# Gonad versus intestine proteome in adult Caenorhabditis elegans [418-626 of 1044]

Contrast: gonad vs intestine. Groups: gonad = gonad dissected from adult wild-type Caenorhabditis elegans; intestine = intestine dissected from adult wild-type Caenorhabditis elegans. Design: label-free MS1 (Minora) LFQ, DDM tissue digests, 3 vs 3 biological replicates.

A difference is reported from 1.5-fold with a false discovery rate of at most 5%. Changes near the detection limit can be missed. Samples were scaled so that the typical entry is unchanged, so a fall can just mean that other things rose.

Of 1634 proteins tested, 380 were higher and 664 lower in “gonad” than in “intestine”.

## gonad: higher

| gene | protein name | fold |
| --- | --- | --- |
| rnp-3 | RNP (RRM RNA binding domain) containing | 6.8x |
| timm-17B.1 | Probable mitochondrial import inner membrane translocase subunit tim-17B.1 | 6.7x |
| rbm-39 | RNA Binding Motif protein homolog | 6.6x |
| snx-6 | PX domain-containing protein | 6.6x |
| C28H8.3 | Uncharacterized helicase C28H8.3 | 6.6x |
| CELE_R05H5.3 | Thioredoxin domain-containing protein | 6.5x |
| txl-1 | ThioredoXin-Like | 6.5x |
| nog-1 | Nucleolar GTP-binding protein 1 | 6.4x |
| hecd-1 | E3 ubiquitin-protein ligase hecd-1 | 6.4x |
| wars-1 | tryptophan--tRNA ligase | 6.4x |
| uaf-1 | Splicing factor U2AF 65 kDa subunit | 6.3x |
| mrps-35 | MRP-S28 domain-containing protein | 6.3x |
| dnc-1 | Dynactin subunit 1 | 6.2x |
| mag-1 | Protein mago nashi homolog | 6.2x |
| sftb-1 | SF3b1 domain-containing protein | 6.2x |
| math-33 | Ubiquitin carboxyl-terminal hydrolase 7 | 6.1x |
| C31C9.2 | D-3-phosphoglycerate dehydrogenase | 6x |
| pqn-59 | Prion-like (glutamine/asparagine-rich) domain bearing protein pqn-59 | 6x |
| F26H9.5 | Probable phosphoserine aminotransferase | 5.9x |
| nud-1 | CS domain-containing protein | 5.9x |
| prp-19 | Pre-mRNA-processing factor 19 | 5.9x |
| npp-16 | Nuclear pore complex protein npp-16 | 5.8x |
| pfd-2 | Prefoldin subunit 2 | 5.8x |
| gsr-1 | Glutathione reductase, mitochondrial | 5.7x |
| his-40 | Histone H3 | 5.7x |
| fars-1 | phenylalanine--tRNA ligase | 5.6x |
| eat-3 | Dynamin-like 120 kDa protein, mitochondrial | 5.6x |
| baf-1 | Barrier-to-autointegration factor 1 | 5.6x |
| CELE_Y73E7A.1 | HMG box domain-containing protein | 5.5x |
| CELE_T02D1.8 | DUF4440 domain-containing protein | 5.5x |
| gpi-1 | Glucose-6-phosphate isomerase | 5.5x |
| rpb-8 | Probable DNA-directed RNA polymerases I, II, and III subunit RPABC3 | 5.4x |
| pfd-1 | Probable prefoldin subunit 1 | 5.3x |
| nmt-1 | Probable glycylpeptide N-tetradecanoyltransferase | 5.2x |
| C37C3.2 | Eukaryotic translation initiation factor 5 | 5.2x |
| cct-6 | T-complex protein 1 subunit zeta | 5.2x |
| mrps-16 | Small ribosomal subunit protein bS16m | 5.2x |
| cand-1 | Cullin-associated NEDD8-dissociated protein 1 | 5.2x |
| npp-10 | Nuclear pore complex protein Nup98-Nup96 | 5.2x |
| rrsr-1 | Ribosome biogenesis regulatory protein homolog | 5.2x |
| mog-2 | Probable U2 small nuclear ribonucleoprotein A' | 5x |
| F53E10.6 | RRP15-like protein | 5x |
| smo-1 | Small ubiquitin-related modifier | 5x |
| snr-1 | Small nuclear ribonucleoprotein Sm D3 | 5x |
| nucl-1 | Nucleolin homolog 1 | 4.9x |
| acdh-13 | Acyl CoA DeHydrogenase | 4.9x |
| skr-1 | Skp1-related protein | 4.9x |
| CELE_Y54G11A.17 | L51_S25_CI-B8 domain-containing protein | 4.9x |
| his-3 | Histone H2A | 4.8x |
| dnj-13 | J domain-containing protein | 4.8x |
| sftb-6 | Splicing factor 3B subunit 6-like protein | 4.8x |
| his-41 | Probable histone H2B 3 | 4.8x |
| kin-3 | Casein kinase II subunit alpha | 4.8x |
| abcf-2 | ABC transporter, class F | 4.8x |
| rde-12 | DEAD-box ATP-dependent RNA helicase rde-12 | 4.8x |
| plp-1 | Transcriptional activator plp-1 | 4.7x |
| cct-5 | T-complex protein 1 subunit epsilon | 4.7x |
| CELE_W04C9.4 | Uncharacterized protein | 4.7x |
| ima-3 | Importin subunit alpha-3 | 4.6x |
| fubl-2 | K Homology domain-containing protein | 4.6x |
| hrpu-2 | Heterogeneous nuclear RibonucleoProtein U | 4.6x |
| fkb-6 | peptidylprolyl isomerase | 4.6x |
| dhs-13 | DeHydrogenases, Short chain | 4.5x |
| cct-2 | T-complex protein 1 subunit beta | 4.5x |
| mpst-1 | Putative thiosulfate sulfurtransferase mpst-1 | 4.5x |
| perm-4 | PERMeable eggshell | 4.5x |
| ran-1 | GTP-binding nuclear protein ran-1 | 4.5x |
| pod-1 | Coronin-7 | 4.5x |
| drr-2 | RRM domain-containing protein | 4.5x |

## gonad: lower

| gene | protein | fold |
| --- | --- | --- |
| B0495.7 | Putative endoplasmic reticulum metallopeptidase 1-A | 12x |
| asp-2 | Peptidase A1 domain-containing protein | 12x |
| dpm-1 | Dolichol-phosphate mannosyltransferase subunit 1 | 12x |
| uggt-1 | UDP-Glucose Glycoprotein glucosylTransferase | 12x |
| lipl-5 | Lipase lipl-5 | 12x |
| CELE_Y105C5B.15 | Purple acid phosphatase | 12x |
| ile-1 | ERGIC-53-like protein | 11x |
| spc-1 | SPeCtrin | 11x |
| alh-7 | Aldedh domain-containing protein | 11x |
| CELE_F35E12.10 | CUB_2 domain-containing protein | 11x |
| CELE_Y55F3AR.2 | Thioredoxin domain-containing protein | 11x |
| C18E9.2 | Translocation protein SEC62 | 11x |
| CELE_ZK1307.8 | Glucosidase 2 subunit beta | 11x |
| asp-3 | Aspartic protease 3 | 11x |
| mct-6 | MFS domain-containing protein | 11x |
| acdh-7 | Acyl CoA DeHydrogenase | 11x |
| clec-63 | C-type LECtin | 11x |
| sec-61.a | Plug_translocon domain-containing protein | 11x |
| pqn-52 | Prion-like-(Q/N-rich)-domain-bearing protein | 10x |
| cpr-9 | Pept_C1 domain-containing protein | 10x |
| hach-1 | 3-hydroxyisobutyryl-CoA hydrolase, mitochondrial | 10x |
| Y37D8A.2 | Putative phospholipase B-like 1 | 10x |
| elo-1 | Long chain fatty acid elongase 1 | 10x |
| fat-1 | Omega-3 fatty acid desaturase fat-1 | 9.9x |
| dhod-1 | Dihydroorotate dehydrogenase (quinone), mitochondrial | 9.9x |
| CELE_R148.3 | DUF4476 domain-containing protein | 9.8x |
| trap-4 | Translocon-associated protein subunit delta | 9.7x |
| unc-32 | V-type proton ATPase 116 kDa subunit a 1 | 9.6x |
| erp-44.1 | Thioredoxin domain-containing protein | 9.5x |
| aagr-3 | DUF5110 domain-containing protein | 9.4x |
| hsp-3 | Heat shock 70 kDa protein C | 9.2x |
| calu-1 | CALUmenin (Calcium-binding protein) homolog | 9x |
| acaa-2 | ACetyl-CoA Acyltransferase 2 homolog | 9x |
| sfxn-1.5 | Sidoreflexin | 8.9x |
| sec-61.G | Protein transport protein Sec61 subunit gamma | 8.9x |
| gst-6 | Probable glutathione S-transferase 6 | 8.7x |
| acs-11 | Fatty Acid CoA Synthetase family | 8.6x |
| ctsa-1.2 | Serine carboxypeptidase ctsa-1.2 | 8.6x |
| cpz-1 | Cathepsin Z-1 | 8.3x |
| gst-36 | Probable glutathione S-transferase gst-36 | 8.3x |
| unc-44 | AO66 ankyrin | 8.3x |
| ufbp-1 | DDRGK domain-containing protein 1 | 8.2x |
| ctsa-1.1 | Serine carboxypeptidase ctsa-1.1 | 8.1x |
| epg-3 | Ectopic P granules protein 3 | 8.1x |
| rab-10 | Ras-related protein Rab-10 | 8x |
| hxk-2 | Phosphotransferase | 7.9x |
| fce-1 | CAAX prenyl protease 1 homolog | 7.9x |
| CELE_D2030.2 | ATP-dependent Clp protease ATP-binding subunit clpX-like, mitochondrial | 7.8x |
| ech-4 | ACB domain-containing protein | 7.6x |
| icl-1 | Bifunctional glyoxylate cycle protein | 7.6x |
| trap-3 | Translocon-associated protein subunit gamma | 7.5x |
| oatr-1 | Probable ornithine aminotransferase, mitochondrial | 7x |
| sel-1 | S5 DRBM domain-containing protein | 7x |
| pud-4 | PUD1_2 domain-containing protein | 7x |
| CELE_Y32F6A.5 | Retinoid-inducible serine carboxypeptidase | 6.9x |
| rab-18 | Ras-related protein Rab-18 | 6.8x |
| algn-5 | dolichyl-phosphate beta-glucosyltransferase | 6.7x |
| asp-4 | Aspartic protease 4 | 6.7x |
| alh-1 | Aldedh domain-containing protein | 6.7x |
| unc-108 | Ras-related protein Rab-2 | 6.6x |
| pdi-2 | Protein disulfide-isomerase 2 | 6.6x |
| men-1 | Malic enzyme | 6.6x |
| tag-123 | Transmembrane 9 superfamily member | 6.5x |
| sca-1 | Calcium-transporting ATPase | 6.5x |
| fis-2 | FIS1-related protein fis-2 | 6.4x |
| CELE_R12E2.13 | MIR domain-containing protein | 6.4x |
| CELE_F23C8.5 | Electron transfer flavoprotein subunit beta | 6.4x |
| misc-1 | Mitochondrial 2-oxoglutarate/malate carrier protein | 6.4x |
| tba-4 | Tubulin alpha chain | 6.3x |
| F27D4.1 | Probable electron transfer flavoprotein subunit alpha, mitochondrial | 6.3x |

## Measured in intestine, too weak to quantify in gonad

| gene | protein | replicates detected |
| --- | --- | --- |
| ptr-21 | SSD domain-containing protein | 3/3 |
| lact-3 | Beta-lactamase domain-containing protein | 3/3 |
| cpt-5 | Carn_acyltransf domain-containing protein | 3/3 |
| C49C8.5 | Fibrinogen C-terminal domain-containing protein | 3/3 |
| CELE_T05E12.6 | CUB_2 domain-containing protein | 3/3 |
| chpf-1 | Calcineurin-like EF-Hand Protein Family member | 3/3 |
| C15H9.4 | Transmembrane and coiled-coil domains protein 2 | 3/3 |
| C39H7.4 | MARVEL domain-containing protein | 3/3 |
| CELE_K04A8.1 | Methyltransf_11 domain-containing protein | 3/3 |
| drr-1 | MARVEL domain-containing protein | 3/3 |
| sid-2 | Systemic RNA interference defective protein 2 | 3/3 |
| zig-9 | Ig-like domain-containing protein | 3/3 |
| clec-66 | C-type LECtin | 3/3 |
| ugt-31 | glucuronosyltransferase | 3/3 |
| CELE_R12C12.9 | Lysosomal cobalamin transporter | 3/3 |
| lys-7 | Lysozyme-like protein 7 | 3/3 |
| elo-3 | Putative fatty acid elongase 3 | 3/3 |
| ept-1 | EthanolaminePhosphoTransferase 1 homolog | 3/3 |
| CELE_F58A6.1 | Delta(3,5)-Delta(2,4)-dienoyl-CoA isomerase, mitochondrial | 3/3 |
| ugt-49 | UDP-glucuronosyltransferase | 3/3 |
| dhs-2 | DeHydrogenases, Short chain | 3/3 |
| rhr-1 | Ammonium_transp domain-containing protein | 3/3 |
| cest-4 | COesterase domain-containing protein | 3/3 |
| CELE_ZK899.2 | Acyltransferase 3 domain-containing protein | 3/3 |
| dct-11 | DAF-16/FOXO Controlled, germline Tumor affecting | 3/3 |
| cua-1 | P-type Cu(+) transporter | 3/3 |
| CELE_F58G6.9 | Copper transport protein | 3/3 |
| nhx-2 | Na(+)/H(+) exchanger protein 2 | 3/3 |
| ugt-12 | glucuronosyltransferase | 3/3 |
| CELE_F55G11.4 | CUB_2 domain-containing protein | 3/3 |
| CELE_F53C11.1 | CUB_2 domain-containing protein | 3/3 |
| obr-1 | Oxysterol-binding protein | 3/3 |
| dhcr-24 | Delta(24)-sterol reductase homolog dhcr-24 | 3/3 |
| fath-1 | Fatty acid 2-hydroxylase | 3/3 |
| haf-6 | HAlF transporter (PGP related) | 3/3 |
| hum-4 | Heavy chain, Unconventional Myosin | 3/3 |
| acs-7 | Acyl-CoA synthetase 7 | 3/3 |
| ugt-58 | Putative UDP-glucuronosyltransferase ugt-58 | 3/3 |
| abt-4 | ABC Transporter family | 3/3 |
| R09H10.3 | Probable 5-hydroxyisourate hydrolase R09H10.3 | 3/3 |
| CELE_T12D8.5 | Secreted protein | 3/3 |
| C09B8.4 | Transmembrane protein 53 | 3/3 |
| cyp-35a5 | CYtochrome P450 family | 3/3 |
| CELE_Y87G2A.2 | Acyl-coenzyme A thioesterase 8 | 3/3 |
| acox-1.3 | Acyl-coenzyme A oxidase acox-1.3 | 3/3 |
| his-24 | Histone 24 | 3/3 |
| ain-1 | ALG-1 INteracting protein | 3/3 |
| CELE_K11H12.3 | Hyphal_reg_CWP domain-containing protein | 3/3 |
| rnst-2 | Ribonuclease T2 protein rnst-2 | 3/3 |
| ugt-50 | Putative UDP-glucuronosyltransferase ugt-50 | 3/3 |
| CELE_T05E7.1 | BAAT_C domain-containing protein | 3/3 |
| hum-5 | Heavy chain, Unconventional Myosin | 3/3 |
| cest-1.2 | Carboxylic ester hydrolase | 3/3 |
| CELE_ZK185.5 | ZT_dimer domain-containing protein | 3/3 |
| CELE_Y73B6BL.31 | TPT domain-containing protein | 3/3 |
| CELE_Y48C3A.3 | Failed axon connections homolog | 3/3 |
| cyp-33e2 | CYtochrome P450 family | 3/3 |
| dhs-19 | DeHydrogenases, Short chain | 3/3 |
| ceeh-2 | Epoxide hydrolase 2 | 3/3 |
| F33D4.4 | Putative sphingolipid delta(4)-desaturase | 3/3 |
| pxmp-4 | PeroXisomal Membrane Protein homolog | 3/3 |
| kdin-1 | KAP NTPase domain-containing protein | 3/3 |
| lnp-1 | Endoplasmic reticulum junction formation protein lunapark-1 | 3/3 |
| egl-30 | Guanine nucleotide-binding protein subunit alpha | 3/3 |
| dhs-20 | DeHydrogenases, Short chain | 3/3 |
| tag-335 | Mannose-1-phosphate guanylyltransferase catalytic subunit beta | 3/3 |
| mboa-3 | Lysophospholipid acyltransferase | 3/3 |
| C26C6.9 | GOLD domain-containing protein | 3/3 |
| CELE_F40G9.5 | Uncharacterized protein | 3/3 |
| CELE_T03F7.7 | CRAL-TRIO domain-containing protein | 3/3 |